Zfp41 (Zinc finger protein 41), Rattus norvegicus

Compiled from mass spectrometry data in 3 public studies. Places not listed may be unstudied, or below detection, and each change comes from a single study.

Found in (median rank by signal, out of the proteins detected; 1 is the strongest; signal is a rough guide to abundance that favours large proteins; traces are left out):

- R28 cells: no. 2800 of 4200 (1 study)
- heart primordium: no. 4800 of 7200 (1 study)
- INS-1E cells: no. 6100 of 10000 (1 study)

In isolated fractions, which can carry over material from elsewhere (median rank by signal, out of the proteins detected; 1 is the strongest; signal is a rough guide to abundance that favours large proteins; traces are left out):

- INS-1E cells, nucleus: no. 2300 of 9300 (1 study)

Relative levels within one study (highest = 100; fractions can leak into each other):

- fractions of INS-1E cells: nucleus 100, membranes 19, whole 13, cytoplasm 2

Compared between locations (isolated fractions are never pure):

- nucleus vs total lysate, in Rattus norvegicus INS-1E cells: 7× higher (n=3)